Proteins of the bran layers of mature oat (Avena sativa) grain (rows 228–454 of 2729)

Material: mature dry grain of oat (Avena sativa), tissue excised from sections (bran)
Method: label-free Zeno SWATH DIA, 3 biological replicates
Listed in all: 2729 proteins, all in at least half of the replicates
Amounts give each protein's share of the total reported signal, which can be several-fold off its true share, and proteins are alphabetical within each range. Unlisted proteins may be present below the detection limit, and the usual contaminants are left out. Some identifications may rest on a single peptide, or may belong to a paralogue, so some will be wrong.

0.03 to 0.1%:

| gene name | protein | organism |
| --- | --- | --- |
| ACL1.3 | Acyl carrier protein 3, chloroplastic | Hordeum vulgare |
| ADK-A | Adenylate kinase 3 | Oryza sativa |
| AG118 | Acetylornithine aminotransferase, mitochondrial | Alnus glutinosa |
| AGPS1 | Glucose-1-phosphate adenylyltransferase small subunit 1, chloroplastic/amyloplastic | Oryza sativa |
| AKR1 | Probable aldo-keto reductase 1 | Glycine max |
| AL7A1 | Aldehyde dehydrogenase family 7 member A1 | Malus domestica |
| ALDH5F1 | Succinate-semialdehyde dehydrogenase, mitochondrial | Oryza sativa |
| APX2 | L-ascorbate peroxidase 2, cytosolic | Oryza sativa |
| ARF1 | ADP-ribosylation factor 1 | Arabidopsis thaliana |
| At1g53240 | Malate dehydrogenase 1, mitochondrial | Arabidopsis thaliana |
| At3g16010 | Pentatricopeptide repeat-containing protein At3g16010 | Arabidopsis thaliana |
| At3g47520 | Malate dehydrogenase, chloroplastic | Arabidopsis thaliana |
| At4g26910 | Dihydrolipoyllysine-residue succinyltransferase component of 2-oxoglutarate dehydrogenase complex 2, mitochondrial | Arabidopsis thaliana |
| AVESA.00001b.r3.1Cg0001791 | uncharacterized |  |
| AVESA.00001b.r3.1Dg0000659 | uncharacterized |  |
| AVESA.00001b.r3.5Ag0001787 | uncharacterized |  |
| AVESA.00001b.r3.6Ag0000490 | uncharacterized |  |
| AVESA.00001b.r3.6Cg0002290 | uncharacterized |  |
| AVESA.00001b.r3.7Ag0001589 | uncharacterized |  |
| AVESA.00001b.r3.7Cg0001758 | uncharacterized |  |
| AVP | Pyrophosphate-energized vacuolar membrane proton pump | Hordeum vulgare |
| BALDH | Benzaldehyde dehydrogenase, mitochondrial | Antirrhinum majus |
| CALX | Calnexin homolog | Glycine max |
| CCT1 | T-complex protein 1 subunit alpha | Arabidopsis thaliana |
| CCT6A | T-complex protein 1 subunit zeta 1 | Arabidopsis thaliana |
| CICDH | Cytosolic isocitrate dehydrogenase [NADP] | Arabidopsis thaliana |
| CLKR27 | 3-oxoacyl-[acyl-carrier-protein] reductase, chloroplastic | Cuphea lanceolata |
| CLPC2 | Chaperone protein ClpC2, chloroplastic | Oryza sativa |
| CPN60B1 | Chaperonin 60 subunit beta 1, chloroplastic | Arabidopsis thaliana |
| CSY4 | Citrate synthase 4, mitochondrial | Arabidopsis thaliana |
| DDB_G0282109 | Putative phosphatidylglycerol/phosphatidylinositol transfer protein 2 | Dictyostelium discoideum |
| Dml | 2,3-dimethylmalate lyase | Eubacterium barkeri |
| DPE1 | 4-alpha-glucanotransferase DPE1, chloroplastic/amyloplastic | Oryza sativa |
| ECP63 | Late embryogenesis abundant protein ECP63 | Arabidopsis thaliana |
| ENO2 | Enolase 2 | Zea mays |
| FABZ | 3-hydroxyacyl-[acyl-carrier-protein] dehydratase FabZ {ECO:0000255 |  |
| GAPCP1 | Glyceraldehyde-3-phosphate dehydrogenase GAPCP1, chloroplastic | Arabidopsis thaliana |
| GRP-2 | Glycine-rich protein 2 | Nicotiana sylvestris |
| GST1 | Glutathione S-transferase 1 | Zea mays |
| GSTZ5 | Protein IN2-1 homolog B | Oryza sativa |
| HEXO1 | Beta-hexosaminidase 1 | Arabidopsis thaliana |
| HSP16.9C | 16.9 kDa class I heat shock protein 3 | Oryza sativa |
| HSP17.9A | 17.9 kDa class I heat shock protein | Oryza sativa |
| HSP23.6 | 23.6 kDa heat shock protein, mitochondrial | Oryza sativa |
| HSP70 | Stromal 70 kDa heat shock-related protein, chloroplastic | Pisum sativum |
| HSP70-8 | Heat shock 70 kDa protein 8 | Arabidopsis thaliana |
| IAAS | Endogenous alpha-amylase/subtilisin inhibitor | Triticum aestivum |
| IGPS | Indole-3-glycerol phosphate synthase, chloroplastic | Arabidopsis thaliana |
| KPYC | Pyruvate kinase, cytosolic isozyme | Glycine max |
| LEA17 | Late embryogenesis abundant protein 17 | Oryza sativa |
| LPD1 | Dihydrolipoyl dehydrogenase 1, chloroplastic | Arabidopsis thaliana |
| LTPL1 | Non-specific lipid transfer protein-like 1 | Oryza sativa |
| MDAR3 | Monodehydroascorbate reductase 3, cytosolic | Oryza sativa |
| ME1 | NADP-dependent malic enzyme | Phaseolus vulgaris |
| Mge1 | GrpE protein homolog 1, mitochondrial | Arabidopsis thaliana |
| MS | Malate synthase | Oryza sativa |
| MTH_273 | UPF0098 protein MTH_273 | Methanothermobacter thermautotrophicus |
| OBL1 | Triacylglycerol lipase OBL1 | Nicotiana tabacum |
| Os01g0679700 | Large ribosomal subunit protein eL43z | Oryza sativa |
| Os02g0218200 | Aminopeptidase M1-A | Oryza sativa |
| Os02g0220500 | Elongation factor 1-gamma 2 | Oryza sativa |
| Os02g0718900 | ADP,ATP carrier protein, mitochondrial | Oryza sativa |
| Os03g0405900 | Probable nucleoredoxin 1-2 | Oryza sativa |
| Os03g0406200 | Elongation factor 1-delta 2 | Oryza sativa |
| Os03g0790900 | Probable aldehyde oxidase 2 | Oryza sativa |
| Os03g0800700 | Thioredoxin H2-2 | Oryza sativa |
| Os04g0452000 | Probable protein phosphatase 2C 41 | Oryza sativa |
| Os05g0108800 | Cytochrome b5 | Oryza sativa |
| Os07g0614500 | Elongation factor 1-delta 1 | Oryza sativa |
| Os10g0493600 | Alpha-galactosidase | Oryza sativa |
| OsI_020954 | Profilin LP04 | Oryza sativa |
| OsI_35105 | Pyruvate kinase 1, cytosolic | Oryza sativa |
| P23-1 | Co-chaperone protein p23-1 | Brassica napus |
| PAE1 | Proteasome subunit alpha type-5 | Oryza sativa |
| PAG1 | Proteasome subunit alpha type-3 | Oryza sativa |
| PATL5 | Patellin-5 | Arabidopsis thaliana |
| PBA1 | Proteasome subunit beta type-6 | Arabidopsis thaliana |
| PBB2 | Proteasome subunit beta type-7-B | Arabidopsis thaliana |
| PBD1 | Proteasome subunit beta type-2 | Oryza sativa |
| PGDH1 | D-3-phosphoglycerate dehydrogenase 1, chloroplastic | Arabidopsis thaliana |
| PGI1 | Glucose-6-phosphate isomerase 1, chloroplastic | Arabidopsis thaliana |
| PHB3 | Prohibitin-3, mitochondrial | Arabidopsis thaliana |
| PHOS34 | Universal stress protein PHOS34 | Arabidopsis thaliana |
| PHS1 | Alpha-glucan phosphorylase 1 | Arabidopsis thaliana |
| plaa2 | Exopolygalacturonase | Platanus acerifolia |
| PPO | Polyphenol oxidase, chloroplastic | Malus domestica |
| PR1 | Pathogenesis-related protein 1 | Asparagus officinalis |
| RASTL-2/RASTL-3 | Thaumatin-like pathogenesis-related protein 2 | Avena sativa |
| RPL28A | Large ribosomal subunit protein eL28z | Arabidopsis thaliana |
| RPL32A | Large ribosomal subunit protein eL32z | Arabidopsis thaliana |
| RPL35AA | Large ribosomal subunit protein eL33w | Arabidopsis thaliana |
| RPS11 | Small ribosomal subunit protein uS17 | Zea mays |
| RPS23 | Small ribosomal subunit protein uS12 | Euphorbia esula |
| RPS5 | Small ribosomal subunit protein uS7 | Cicer arietinum |
| RPS7 | Small ribosomal subunit protein eS7 | Hordeum vulgare |
| RUBA | RuBisCO large subunit-binding protein subunit alpha, chloroplastic | Pisum sativum |
| SEC13B | Protein transport protein SEC13 homolog B | Arabidopsis thaliana |
| SMP1 | SEED MATURATION PROTEIN 1 | Arabidopsis thaliana |
| SOP1 | Peroxygenase | Sesamum indicum |
| SSI2 | Stearoyl-[acyl-carrier-protein] 9-desaturase 2, chloroplastic | Oryza sativa |
| SYQ | Glutamine--tRNA ligase | Lupinus luteus |
| tal | Transaldolase | Histophilus somni |
| TBP1 | 26S proteasome regulatory subunit 6A homolog | Brassica campestris |
| THFS | Formate--tetrahydrofolate ligase | Arabidopsis thaliana |
| TIF3A1 | Eukaryotic translation initiation factor 3 subunit A | Zea mays |
| TPP2 | Tripeptidyl-peptidase 2 | Oryza sativa |
| usf | Protein usf | Aquifex pyrophilus |
| VATA | V-type proton ATPase catalytic subunit A | Daucus carota |
| WAV3 | E3 ubiquitin-protein ligase WAV3 | Arabidopsis thaliana |
| YCHF1 | Obg-like ATPase 1 | Oryza sativa |

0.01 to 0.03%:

| gene | protein name | matched species |
| --- | --- | --- |
| ACBP1 | Acyl-CoA-binding domain-containing protein 1 | Oryza sativa |
| ACT1 | Actin-1 | Oryza sativa |
| ADH1 | Alcohol dehydrogenase 1 | Cenchrus americanus |
| ADK2 | Adenosine kinase 2 | Arabidopsis thaliana |
| AGPL1 | Glucose-1-phosphate adenylyltransferase large subunit 1, chloroplastic/amyloplastic | Oryza sativa |
| ARD2 | Acireductone dioxygenase 2 | Oryza sativa |
| ASP5 | Aspartate aminotransferase, chloroplastic | Arabidopsis thaliana |
| At1g16350 | Inosine-5'-monophosphate dehydrogenase 2 | Arabidopsis thaliana |
| At1g32220 | Uncharacterized protein At1g32220, chloroplastic | Arabidopsis thaliana |
| At2g40290 | Eukaryotic translation initiation factor 2 subunit alpha homolog | Arabidopsis thaliana |
| At3g62120 | Proline--tRNA ligase, cytoplasmic | Arabidopsis thaliana |
| At5g16450 | Putative 4-hydroxy-4-methyl-2-oxoglutarate aldolase 2 | Arabidopsis thaliana |
| ATJ13 | Chaperone protein dnaJ 13 | Arabidopsis thaliana |
| atpA | ATP synthase subunit alpha, chloroplastic | Agrostis stolonifera |
| ATPC | ATP synthase subunit gamma, mitochondrial | Ipomoea batatas |
| AVESA.00001b.r3.2Cg0002725 | uncharacterized |  |
| AVESA.00001b.r3.3Cg0000144 | uncharacterized |  |
| AVESA.00001b.r3.3Cg0002191 | uncharacterized |  |
| AVESA.00001b.r3.4Ag0000607 | uncharacterized |  |
| AVESA.00001b.r3.4Dg0001496 | uncharacterized |  |
| AVESA.00001b.r3.5Cg0000340 | uncharacterized |  |
| AVESA.00001b.r3.5Dg0000651 | uncharacterized |  |
| B19.4 | Late embryogenesis abundant protein B19.4 | Hordeum vulgare |
| BADH | Betaine aldehyde dehydrogenase | Hordeum vulgare |
| BCAT2 | Branched-chain amino acid aminotransferase 2, chloroplastic | Humulus lupulus |
| BGLU8 | Beta-glucosidase 8 | Oryza sativa |
| BZW2 |  |  |
| CBP | Calcium-binding protein CBP | Oryza sativa |
| CBSX3 | CBS domain-containing protein CBSX3, mitochondrial | Arabidopsis thaliana |
| CCR1 | Cinnamoyl-CoA reductase 1 | Petunia hybrida |
| CHIT1 | Chitinase 1 | Tulipa saxatilis |
| CSA | Probable phospholipid hydroperoxide glutathione peroxidase | Citrus sinensis |
| DJ1D | Protein DJ-1 homolog D | Arabidopsis thaliana |
| EBP1 | ERBB-3 BINDING PROTEIN 1 | Solanum tuberosum |
| EXLA1 | Expansin-like A1 | Oryza sativa |
| FKBP70 | 70 kDa peptidyl-prolyl isomerase | Triticum aestivum |
| FLA10 | Fasciclin-like arabinogalactan protein 10 | Arabidopsis thaliana |
| G6PGH2 | 6-phosphogluconate dehydrogenase, decarboxylating 2, chloroplastic | Oryza sativa |
| Galm | Galactose mutarotase | Rattus norvegicus |
| GDI1 | Guanosine nucleotide diphosphate dissociation inhibitor 1 | Arabidopsis thaliana |
| GF14A | 14-3-3-like protein GF14-A | Oryza sativa |
| GF14E | 14-3-3-like protein GF14-E | Oryza sativa |
| GSTU1 | Probable glutathione S-transferase GSTU1 | Oryza sativa |
| H2B.2 | Histone H2B.2 | Oryza sativa |
| HSP70-4 | Heat shock 70 kDa protein 4 | Arabidopsis thaliana |
| HVA1 | ABA-inducible protein PHV A1 | Hordeum vulgare |
| IBI1 | Aspartate--tRNA ligase 2, cytoplasmic | Arabidopsis thaliana |
| KCR1 | Very-long-chain 3-oxoacyl-CoA reductase 1 | Arabidopsis thaliana |
| LOX1.1 | Linoleate 9S-lipoxygenase 1 | Hordeum vulgare |
| LTP10 | Non-specific lipid-transfer protein 10 | Arabidopsis thaliana |
| LTPG1 | Non-specific lipid transfer protein GPI-anchored 1 | Arabidopsis thaliana |
| MFP | Peroxisomal fatty acid beta-oxidation multifunctional protein | Oryza sativa |
| MFT1 | Protein MOTHER of FT and TFL1 homolog 1 | Oryza sativa |
| MI25 | ATP synthase protein MI25 | Oryza sativa |
| MKK2 | Mitogen-activated protein kinase kinase 2 | Arabidopsis thaliana |
| NDPK3 | Nucleoside diphosphate kinase III, chloroplastic/mitochondrial | Arabidopsis thaliana |
| OBL1 | Triacylglycerol lipase OBL1 | Arabidopsis thaliana |
| OLE16 | Oleosin Zm-I | Zea mays |
| OOP | Organellar oligopeptidase A, chloroplastic/mitochondrial | Arabidopsis thaliana |
| Os01g0377700 | NPL4-like protein | Oryza sativa |
| Os02g0621700 | Succinate--CoA ligase [ADP-forming] subunit beta, mitochondrial | Oryza sativa |
| Os02g0805200 | Proliferating cell nuclear antigen | Oryza sativa |
| Os03g0784700 | Ferredoxin--NADP reductase, root isozyme, chloroplastic | Oryza sativa |
| Os07g0281700 | Putative aldehyde oxidase-like protein | Oryza sativa |
| Os07g0662500 | Elongation factor 1-beta | Oryza sativa |
| Os08g0536000 | Pyruvate dehydrogenase E1 component subunit beta-1, mitochondrial | Oryza sativa |
| Os09g0127800 | Coatomer subunit alpha-3 | Oryza sativa |
| Os11g0104900 | Clathrin heavy chain 1 | Oryza sativa |
| Os12g0624000 | 5-methyltetrahydropteroyltriglutamate--homocysteine methyltransferase 2 | Oryza sativa |
| Os12g0632700 | Malate dehydrogenase, glyoxysomal | Oryza sativa |
| OsI_021120 | Proteasome subunit alpha type-4-1 | Oryza sativa |
| OsI_029135 | Proteasome subunit alpha type-7-A | Oryza sativa |
| OsI_031067 | Probable 6-phosphogluconolactonase 4, chloroplastic | Oryza sativa |
| OXO2 | Oxalate oxidase 2 | Hordeum vulgare |
| PAA1 | Proteasome subunit alpha type-6 | Oryza sativa |
| PAB1 | Proteasome subunit alpha type-2 | Oryza sativa |
| PAB8 | Polyadenylate-binding protein 8 | Arabidopsis thaliana |
| PAF1 | Proteasome subunit alpha type-1 | Oryza sativa |
| PAZ7 | Serpin-Z7 | Hordeum vulgare |
| PBF1 | Proteasome subunit beta type-1 | Oryza sativa |
| PDIL2-1 | Protein disulfide isomerase-like 2-1 | Oryza sativa |
| PDX11 | Probable pyridoxal 5'-phosphate synthase subunit PDX1.1 | Oryza sativa |
| PED1 | 3-ketoacyl-CoA thiolase 2, peroxisomal | Arabidopsis thaliana |
| PER21 | Peroxidase 21 | Arabidopsis thaliana |
| PFP-ALPHA | Pyrophosphate--fructose 6-phosphate 1-phosphotransferase subunit alpha | Ricinus communis |
| PHI1 | Glucose-6-phosphate isomerase, cytosolic | Zea mays |
| PI21 | Protein PYRICULARIA ORYZAE RESISTANCE 21 | Oryza sativa |
| PLAT1 | PLAT domain-containing protein 1 | Arabidopsis thaliana |
| PM19L | Membrane protein PM19L | Oryza sativa |
| PMGI | 2,3-bisphosphoglycerate-independent phosphoglycerate mutase | Zea mays |
| PNSL5 | Photosynthetic NDH subunit of lumenal location 5, chloroplastic | Arabidopsis thaliana |
| POLX | Retrovirus-related Pol polyprotein from transposon TNT 1-94 | Nicotiana tabacum |
| pptH | [Acyl-carrier-protein] phosphodiesterase PptH | Mycobacterium tuberculosis |
| PV42A | SNF1-related protein kinase regulatory subunit gamma-like PV42a | Arabidopsis thaliana |
| RABH1B | Ras-related protein RABH1b | Arabidopsis thaliana |
| RIC2 | Ras-related protein RIC2 | Oryza sativa |
| RIDA | Reactive Intermediate Deaminase A, chloroplastic | Arabidopsis thaliana |
| RPN9B | 26S proteasome non-ATPase regulatory subunit 13 homolog B | Arabidopsis thaliana |
| RPP1A | Large ribosomal subunit protein P1 | Zea mays |
| RPP2A | Large ribosomal subunit protein P2A | Zea mays |
| RPT3 | 26S proteasome regulatory subunit 6B homolog | Arabidopsis thaliana |
| S1FA2 | DNA-binding protein S1FA2 | Oryza sativa |
| SAR1A | Small COPII coat GTPase SAR1A | Arabidopsis thaliana |
| SBP1 | Selenium-binding protein 1 | Arabidopsis thaliana |
| TBP2 | 26S proteasome regulatory subunit 4 homolog | Oryza sativa |
| TCTP | Translationally-controlled tumor protein homolog | Hordeum vulgare |
| TEF1 | Elongation factor 1-alpha | Triticum aestivum |
| TIF3F1 | Eukaryotic translation initiation factor 3 subunit F | Arabidopsis thaliana |
| TKTC | Transketolase, chloroplastic | Zea mays |
| TRXH | Thioredoxin H-type | Triticum aestivum |
| TUBA1 | Tubulin alpha-1 chain | Hordeum vulgare |
| UAM3 | UDP-arabinopyranose mutase 3 | Oryza sativa |
| UBA2 | Ubiquitin-activating enzyme E1 2 | Triticum aestivum |
| UBC11 | Ubiquitin-conjugating enzyme E2 11 | Arabidopsis thaliana |
| UGD3 | UDP-glucose 6-dehydrogenase 3 | Oryza sativa |
| VATB1 | V-type proton ATPase subunit B 1 | Hordeum vulgare |
| WSSI-2 | Starch synthase 1, chloroplastic/amyloplastic | Triticum aestivum |